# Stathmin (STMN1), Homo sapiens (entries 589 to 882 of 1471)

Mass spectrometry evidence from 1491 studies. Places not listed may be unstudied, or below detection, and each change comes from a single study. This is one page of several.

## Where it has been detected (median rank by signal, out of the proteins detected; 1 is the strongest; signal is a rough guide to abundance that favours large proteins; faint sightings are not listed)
• LNCaP cells  rank 790 of 4000 (7 studies, 580 to 2000)
• pancreatic stroma  rank 570 of 2000 (1 study)
• Tig120 fibroblasts  rank 740 of 3500 (1 study)
• RKO cells  rank 950 of 5600 (8 studies, middle half 570 to 1200)
• uterine fluid  rank 630 of 2400 (1 study)
• GAMG cells  rank 1100 of 7000 (2 studies, 220 to 1900)
• low-density neutrophils  rank 730 of 3200 (1 study)
• esophagus  rank 870 of 4600 (4 studies, 460 to 1300)
• chorionic villus  rank 340 of 680 (1 study)
• naive pluripotent stem cells  rank 850 of 4300 (1 study)
• KBM-7 cells  rank 1100 of 7500 (1 study)
• retinal pigment epithelium  rank 1100 of 7100 (1 study)
• lung tumor  rank 900 of 4700 (5 studies, 740 to 2100)
• prostate cancer organoids  rank 1100 of 7100 (1 study)
• urothelial tumor cells  rank 800 of 3700 (1 study)
• UPMM3 cells  rank 750 of 3200 (1 study)
• iPSC-derived macrophages  rank 880 of 4500 (4 studies, 220 to 1500)
• Caki-2 cells  rank 750 of 3300 (1 study)
• HaCaT cells (Homo sapiens with Human alphaherpesvirus 1)  rank 1000 of 5800 (1 study)
• NCI-H1975 cells  rank 990 of 5500 (2 studies, 480 to 1500)
• colorectal adenoma  rank 970 of 5200 (2 studies, 730 to 1200)
• cerebellum  rank 820 of 3700 (5 studies, 270 to 1300)
• 2-cell embryo  rank 1100 of 6100 (1 study)
• H4 cells  rank 980 of 5100 (1 study)
• 451Lu cells  rank 860 of 4000 (1 study)
• keratinocytes  rank 880 of 4100 (6 studies, 290 to 2200)
• H226 cells  rank 770 of 3100 (1 study)
• skull bone marrow  rank 910 of 4300 (1 study)
• germinal vesicle oocytes  rank 1100 of 6000 (1 study)
• trophoblast stem cells  rank 920 of 4400 (1 study)
• red blood cells  rank 300 of 460 (1 study)
• H4 neuroglioma cells  rank 830 of 3500 (1 study)
• KYSE-270 cells  rank 1300 of 8300 (1 study)
• PC-3 and PC-3M cells  rank 720 of 2600 (1 study)
• Caco-2 cells  rank 980 of 4900 (6 studies, 580 to 3100)
• pancreatic tumor  rank 1200 of 7600 (3 studies, 920 to 2100)
• epidermis  rank 720 of 2600 (1 study)
• skin  rank 830 of 3400 (7 studies, 350 to 2200)
• colon submucosa/wall  rank 780 of 3000 (1 study)
• conventional CD4+ T cells  rank 780 of 3000 (1 study)
• renal proximal tubular epithelial cells  rank 1200 of 7500 (1 study)
• adipose tissue mast cells  rank 780 of 3000 (1 study)
• HFE cells  rank 580 of 1700 (1 study)
• pancreatic ductal adenocarcinoma cells  rank 540 of 1400 (1 study)
• renal proximal tubular epithelial cells (Homo sapiens with BK polyomavirus)  rank 1200 of 7500 (1 study)
• cardiac microtissue  rank 830 of 3300 (1 study)
• intestine  rank 670 of 2200 (1 study)
• granulosa cells  rank 850 of 3400 (3 studies, 600 to 1900)
• cardiac fibroblasts  rank 830 of 3200 (2 studies, 750 to 910)
• vertebra bone marrow  rank 1100 of 5400 (1 study)
• acute myeloid leukemia cells  rank 970 of 4300 (1 study)
• urothelial tumoroids  rank 920 of 3800 (1 study)
• A549 cells (Homo sapiens with Influenza B virus)  rank 1100 of 5300 (1 study)
• Huh1 cells  rank 1100 of 5900 (2 studies, 500 to 1800)
• nasal secretions  rank 550 of 1400 (1 study)
• pheochromocytoma cells  rank 900 of 3600 (1 study)
• gingival crevicular fluid  rank 440 of 880 (1 study)
• lung  rank 850 of 3200 (8 studies, middle half 580 to 920)
• NCI-H1568 cells  rank 1300 of 7200 (1 study)
• A549-hACE2 cells  rank 1200 of 6700 (1 study)
• iPSC-derived cortical neurons  rank 1100 of 5500 (2 studies, 34 to 2200)
• skeletal muscle fibers  rank 800 of 2800 (2 studies, 640 to 960)
• bone marrow stromal cells  rank 800 of 2800 (2 studies, 680 to 930)
• MUTZ-3 cells  rank 980 of 4200 (1 study)
• SiHa cells  rank 580 of 1400 (1 study)
• oral squamous cell carcinoma tissue  rank 640 of 1700 (1 study)
• astrocytes (Homo sapiens with Human immunodeficiency virus 1 with Severe acute respiratory syndrome coronavirus 2)  rank 1200 of 5600 (1 study)
• A549-hACE2 cells (Homo sapiens with Severe acute respiratory syndrome coronavirus 2)  rank 1300 of 6700 (1 study)
• bone marrow plasma cells  rank 830 of 2800 (1 study)
• MDA-MB-231-LM2 cells  rank 1200 of 5600 (1 study)
• A549 cells (Homo sapiens with Human adenovirus C serotype 5)  rank 1200 of 5600 (1 study)
• cervical squamous cell carcinoma cells  rank 1200 of 6300 (1 study)
• HSC-6 cells  rank 900 of 3200 (1 study)
• fibroblastic foci  rank 820 of 2700 (1 study)
• JJN-3 cells  rank 1500 of 8400 (1 study)
• meningioma  rank 740 of 2100 (1 study)
• H292 cells  rank 650 of 1700 (1 study)
• Hs 578T cells  rank 1200 of 5600 (2 studies, 690 to 1700)
• monocyte-derived macrophages  rank 1200 of 5700 (7 studies, 460 to 2100)
• peripheral blood mononuclear cells  rank 1200 of 5900 (5 studies, 270 to 2300)
• temporal cortex  rank 1100 of 4800 (2 studies, 900 to 1400)
• synovial fibroblasts  rank 1000 of 4100 (2 studies, 69 to 2000)
• kidney tubules  rank 1200 of 5000 (1 study)
• cultured cancer cells  rank 1500 of 8300 (1 study)
• OSU-CLL cells  rank 480 of 840 (1 study)
• CD4+CCR6+ T cells  rank 1200 of 5000 (1 study)
• pancreatic ductal adenocarcinoma xenograft (Homo sapiens with Mus musculus)  rank 890 of 2800 (1 study)
• iPSC-derived endothelial cells  rank 1400 of 6700 (1 study)
• skin organoid epidermis  rank 1400 of 7100 (1 study)
• synovial membrane  rank 1400 of 7000 (1 study)
• ileum  rank 1000 of 3500 (1 study)
• amniotic fluid cells  rank 890 of 2700 (1 study)
• sural nerve  rank 520 of 920 (1 study)
• HCA2 fibroblasts  rank 760 of 2000 (1 study)
• HPAF-II cells  rank 890 of 2700 (3 studies, 540 to 920)
• lymph node perfusate  rank 660 of 1500 (1 study)
• RERF-LC-KJ cells  rank 980 of 3300 (1 study)
• peripheral blood AML blasts  rank 1300 of 5500 (1 study)
• BT12 cells  rank 840 of 2400 (1 study)
• dermal interstitial fluid  rank 630 of 1300 (1 study)
• nasal mucosa  rank 1100 of 4000 (1 study)
• exocrine pancreas parenchyma  rank 880 of 2500 (1 study)
• naive T cells  rank 1300 of 5400 (1 study)
• Patu-T cells  rank 930 of 2800 (1 study)
• subcutaneous adipose tissue  rank 1100 of 3900 (3 studies, 1100 to 2300)
• epithelium overlying fibroblastic foci  rank 900 of 2500 (1 study)
• LNCaP-abl cells  rank 780 of 1900 (1 study)
• pancreatic islets  rank 1200 of 4700 (3 studies, 590 to 2500)
• aortic valve  rank 1100 of 3800 (1 study)
• adrenal gland  rank 1500 of 6900 (2 studies, 1400 to 1600)
• LS1034 cells  rank 1600 of 7900 (1 study)
• cerebrospinal fluid  rank 580 of 1000 (7 studies, 200 to 760)
• coronary artery smooth muscle cells  rank 1100 of 3600 (2 studies, 980 to 1200)
• mammary epithelial and breast cancer cell lines  rank 1200 of 4300 (1 study)
• hTERT-BJ-5ta fibroblasts  rank 900 of 2300 (1 study)
• KM12L4a cells  rank 1400 of 5600 (1 study)
• MKN45 cells  rank 920 of 2400 (1 study)
• NCM460 cells  rank 700 of 1300 (1 study)
• D283 Med cells  rank 1900 of 9600 (1 study)
• colon  rank 1300 of 4400 (7 studies, 270 to 1900)
• A-498 cells  rank 1400 of 5300 (2 studies, 1100 to 1800)
• induced hepatocytes  rank 1500 of 5900 (1 study)
• ABC-1 cells  rank 1100 of 3300 (1 study)
• CD3+ T cells  rank 1100 of 3100 (1 study)
• meninges  rank 1000 of 2800 (2 studies, 560 to 1500)
• placental villi (Homo sapiens with Zika virus)  rank 1100 of 3200 (1 study)
• skull  rank 1300 of 4200 (2 studies, 830 to 1700)
• HFFF-TERT fibroblasts (Homo sapiens with Human betaherpesvirus 5)  rank 1700 of 7000 (2 studies, 1100 to 2200)
• carotid artery  rank 920 of 2200 (1 study)
• SU.86.86 cells  rank 1800 of 7900 (1 study)
• 3D intestinal model (Homo sapiens with Entamoeba histolytica)  rank 700 of 1200 (1 study)
• 3D bone model  rank 1200 of 3300 (1 study)
• dentate gyrus  rank 1400 of 4900 (1 study)
• NCI-H292 cells  rank 930 of 2000 (1 study)
• SGBS preadipocytes  rank 1100 of 2600 (1 study)
• HepAD38 cells  rank 1400 of 4400 (1 study)
• sputum  rank 1100 of 2600 (1 study)
• placenta  rank 860 of 1600 (3 studies, 790 to 1400)
• air-liquid interface bronchial epithelial cultures (Homo sapiens with Rhinovirus C)  rank 940 of 1900 (1 study)
• blood platelets  rank 1200 of 3200 (3 studies, 660 to 1300)
• RC-K8 cells  rank 1900 of 7800 (1 study)
• platelets  rank 1300 of 3500 (3 studies, 840 to 1500)
• HFFF-TERT fibroblasts (Homo sapiens with human cytomegalovirus)  rank 1700 of 5800 (1 study)
• SCaBER cells  rank 1600 of 5400 (1 study)
• placental villi  rank 1300 of 3200 (1 study)
• liver sinusoidal endothelial cells  rank 1800 of 6800 (1 study)
• SW1463 cells  rank 2100 of 8600 (1 study)
• visceral adipose tissue  rank 1000 of 2000 (2 studies, 810 to 1200)
• macrophages  rank 1400 of 3900 (1 study)
• jejunal enteroids  rank 1900 of 6700 (1 study)
• infrarenal aorta  rank 1100 of 2300 (1 study)
• proximal colon  rank 910 of 1600 (1 study)
• OCI-Ly1 cells  rank 2100 of 7900 (1 study)
• mitral valve  rank 1300 of 3000 (1 study)
• CD8+ T cell clones  rank 1300 of 2800 (1 study)
• cytotrophoblast progenitor cells  rank 1300 of 2900 (1 study)
• distal colon  rank 960 of 1600 (1 study)
• QH cells  rank 1400 of 3500 (1 study)
• intestinal organoid monolayers (Homo sapiens with microbial community)  rank 1900 of 6300 (1 study)
• cultured breast cell line  rank 2000 of 6900 (1 study)
• anterior lens capsule  rank 1800 of 5500 (1 study)
• interventricular septum  rank 1800 of 5400 (1 study)
• OE33 cells  rank 1700 of 4600 (2 studies, 1500 to 1800)
• rectal cancer  rank 1600 of 4000 (1 study)
• UPMM2 cells  rank 1400 of 3000 (1 study)
• thyroid gland  rank 1600 of 4100 (2 studies, 1300 to 1800)
• honeycomb cyst airway  rank 1500 of 3500 (1 study)
• drain fluid  rank 960 of 1500 (1 study)
• memory T cells  rank 1900 of 5500 (1 study)
• heart  rank 1500 of 3500 (4 studies, 780 to 2000)
• gastric tumor tissue immune cells  rank 1000 of 1600 (1 study)
• left ventricle  rank 1900 of 5000 (5 studies, 1200 to 2200)
• brown adipocytes  rank 1500 of 3100 (1 study)
• valve interstitial cells  rank 2300 of 7600 (1 study)
• OE19 cells  rank 1500 of 3200 (1 study)
• urothelial cells  rank 2300 of 7500 (1 study)
• GP2d cells  rank 2100 of 6200 (1 study)
• monocyte-derived dendritic cells  rank 1200 of 2100 (1 study)
• urothelial cells (Homo sapiens with BK polyomavirus)  rank 2300 of 7500 (1 study)
• C3A cells  rank 1600 of 3400 (1 study)
• SCC-25 cells  rank 1500 of 3300 (1 study)
• bone marrow mesenchymal stromal cells  rank 1900 of 4800 (2 studies, 1700 to 2000)
• enteroids  rank 2200 of 6300 (1 study)
• organotypic epidermis  rank 2300 of 6700 (1 study)
• myocardium  rank 2200 of 6000 (1 study)
• adrenal medulla  rank 1400 of 2400 (1 study)
• colon mucosa  rank 1700 of 3700 (4 studies, 1400 to 2000)
• iris  rank 1500 of 2800 (1 study)
• SW1710 cells  rank 1400 of 2500 (1 study)
• sonicate fluid  rank 1300 of 1900 (2 studies, 610 to 1900)
• mural thrombus  rank 1200 of 1700 (1 study)
• NCI-H929 cells  rank 2700 of 8500 (1 study)
• paraganglioma  rank 1700 of 3500 (1 study)
• sperm  rank 1900 of 4000 (5 studies, 980 to 4200)
• MDA-MB-435 cells  rank 1400 of 2000 (1 study)
• small airway  rank 1600 of 2600 (1 study)
• craniopharyngioma  rank 2200 of 5300 (1 study)
• mature monocyte-derived dendritic cells  rank 1900 of 3800 (1 study)
• exocrine pancreas  rank 2300 of 5800 (2 studies, 2100 to 2600)
• circulating osteoprogenitor cells  rank 1600 of 2900 (1 study)
• monocyte-derived mature dendritic cells  rank 1900 of 3900 (1 study)
• HepaRG cells  rank 1500 of 2400 (1 study)
• B cells  rank 2200 of 4900 (2 studies, 890 to 3500)
• right atrium  rank 2300 of 5200 (2 studies, 1600 to 3000)
• MKN cells  rank 1500 of 2200 (1 study)
• pancreas  rank 2500 of 6300 (2 studies, 2100 to 3000)
• jejunal mucosa  rank 2600 of 6400 (1 study)
• olfactory mucosa  rank 1900 of 3300 (1 study)
• RD cells (Homo sapiens with Enterovirus A71)  rank 1700 of 2600 (1 study)
• kidney tubulointerstitium  rank 2700 of 6800 (1 study)
• heart left ventricle  rank 2500 of 5500 (3 studies, 2100 to 2500)
• liver  rank 2400 of 5300 (7 studies, 660 to 4100)
• skeletal muscle  rank 2200 of 4200 (3 studies, 1700 to 2800)
• NUGC-4 cells  rank 1600 of 2300 (1 study)
• placenta barrier model  rank 2900 of 7000 (1 study)
• liver spheroids  rank 2600 of 5900 (1 study)
• carotid atherosclerotic plaque  rank 1900 of 3000 (2 studies, 1100 to 2700)
• kidney  rank 2300 of 4200 (4 studies, 1600 to 3400)
• mature monocyte-derived dendritic cells (Homo sapiens with human herpesvirus 2)  rank 2200 of 3800 (1 study)
• N/TERT-1 keratinocytes  rank 2900 of 6900 (1 study)
• left atrium  rank 2600 of 5300 (1 study)
• fibroblasts (Homo sapiens with Human betaherpesvirus 5)  rank 2900 of 6900 (1 study)
• thoracic aorta  rank 3000 of 6800 (1 study)
• monocyte-derived mature dendritic cells (Homo sapiens with Human alphaherpesvirus 2)  rank 2300 of 3900 (1 study)
• bone marrow stromal stem cells  rank 2300 of 3700 (1 study)
• occipital artery  rank 2500 of 4200 (1 study)
• stratum corneum  rank 2300 of 3500 (1 study)
• temporal artery  rank 2600 of 4200 (1 study)
• intracellular in epithelial cells (Pseudomonas aeruginosa with Homo sapiens)  rank 2600 of 4200 (1 study)
• monocyte-derived mature dendritic cells (Homo sapiens with Human alphaherpesvirus 1)  rank 2600 of 3900 (1 study)
• skeletal muscle myotubes  rank 2500 of 3600 (1 study)
• mature monocyte-derived dendritic cells (Homo sapiens with human herpesvirus 1)  rank 2600 of 3800 (1 study)
• patient-derived tumoroids  rank 3700 of 6600 (1 study)
• iPSC-derived cardioids  rank 3100 of 4600 (1 study)
• hepatic stellate cells  rank 4000 of 6400 (1 study)
• articular chondrocytes  rank 4300 of 7200 (1 study)

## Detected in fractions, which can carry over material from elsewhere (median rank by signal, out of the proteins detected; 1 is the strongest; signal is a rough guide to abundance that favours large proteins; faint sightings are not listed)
• iPSC-derived motor neurons, synaptosomes  rank 3 of 3300 (1 study)
• apoptotic bodies, extracellular vesicles  rank 12 of 2200 (1 study)
• brain microvascular endothelial cells, culture medium  rank 24 of 1700 (1 study)
• THP-1 cells, culture medium  rank 27 of 2000 (1 study)
• hippocampus, lysis buffer extract  rank 41 of 4300 (1 study)
• neuroblastoma tumoroids, culture medium  rank 24 of 1200 (1 study)
• HD-MB03 cells, nucleus  rank 32 of 2200 (1 study)
• pancreatic cancer cells, culture medium  rank 28 of 1300 (1 study)
• colorectal cancer cell lines, culture medium  rank 57 of 4100 (1 study)
• BLaER1 cells, chromatin  rank 66 of 4800 (1 study)
• MDA-MB-231 cells, cytosol  rank 62 of 4200 (1 study)
• pancreatic cancer stem cells, culture medium  rank 38 of 1400 (1 study)
• WI-26 fibroblasts, culture medium  rank 49 of 2000 (1 study)
• endothelial cell-pericyte junctions, cell-cell junctions  rank 28 of 630 (1 study)
• lung cancer cell lines, culture medium  rank 75 of 4100 (1 study)
• MDA-MB-231 cells, membranes  rank 77 of 4300 (1 study)
• fetal cortex cerebroids, cellular CHAPS-soluble fraction  rank 62 of 2700 (1 study)
• NBL-S cells, plasma membrane  rank 84 of 4800 (1 study)
• stomach, ultrafiltrate below 10 kDa  rank 57 of 1700 (1 study)
• Capan-2 cells, culture medium  rank 35 of 560 (1 study)
• U937 cells, culture medium  rank 69 of 2100 (1 study)
• MCF7 cells, cytosol  rank 43 of 810 (1 study)
• IMR-90 cells, soluble fraction  rank 130 of 7100 (1 study)
• hippocampus, RIPA buffer extract  rank 99 of 4200 (1 study)
• frontal cortex, aggregate-depleted supernatant  rank 67 of 1500 (1 study)
• iPSC-derived cardiomyocytes, culture medium  rank 67 of 1500 (1 study)
• NLF cells, plasma membrane  rank 140 of 4300 (1 study)
• IMR-5 cells, plasma membrane  rank 150 of 4500 (1 study)
• MDA-MB-231 cells, perchloric acid-soluble fraction  rank 52 of 540 (1 study)
• breast cancer cell lines, culture medium  rank 85 of 1500 (1 study)
• 3D bone model, culture medium  rank 110 of 2300 (1 study)
• HS-5 cells, culture medium  rank 100 of 1900 (1 study)
• Kelly cells, culture medium  rank 61 of 690 (1 study)
• NB-19 cells, culture medium  rank 66 of 750 (1 study)
• induced pluripotent stem cells, culture medium  rank 100 of 1600 (1 study)
• 16HBE14o- cells, extracellular vesicles  rank 92 of 1200 (1 study)
• MDA-MB-231 cells, culture medium  rank 140 of 2700 (3 studies, 89 to 680)
• HEK293 cells, cytosol  rank 160 of 3500 (1 study)
• spinal cord, synaptoneurosomes  rank 200 of 5500 (1 study)
• brain, sarkosyl-insoluble fraction  rank 140 of 2500 (1 study)
• cancer-associated fibroblasts, culture medium  rank 180 of 4100 (1 study)
• HEK293F cells, cytoplasm  rank 210 of 5700 (1 study)
• HEK293 cells, culture medium  rank 140 of 2500 (1 study)
• H522 cells, culture medium  rank 100 of 1300 (1 study)
• K562 cells, NP-40-soluble fraction  rank 210 of 5400 (1 study)
• SK-N-BE(2)-C cells, plasma membrane  rank 210 of 4900 (1 study)
• OMM2.5 cells, extracellular vesicles  rank 120 of 1600 (1 study)
• tumoroids, culture medium  rank 82 of 760 (1 study)
• BEAS-2B cells, cytoplasm  rank 180 of 3800 (1 study)
• NALM-6 cells, SMA-resistant membranes  rank 74 of 580 (1 study)
• MIA PaCa-2 cells, soluble fraction  rank 140 of 2000 (1 study)
• SH-SY5Y cells, plasma membrane  rank 210 of 4600 (1 study)
• neuroblastoma xenograft, plasma membrane  rank 210 of 4300 (1 study)
• iPSC-derived astrocytes, culture medium  rank 180 of 3100 (1 study)
• umbilical vein endothelial cells, mitochondria (Homo sapiens with Acinetobacter baumannii)  rank 170 of 2600 (1 study)
• brain microvascular endothelial cells, extracellular vesicles  rank 160 of 2200 (2 studies, 140 to 180)
• MDS-L cells, nucleus  rank 170 of 2400 (1 study)
• Ewing sarcoma xenograft tumors, plasma membrane (Homo sapiens with Mus musculus)  rank 150 of 1800 (1 study)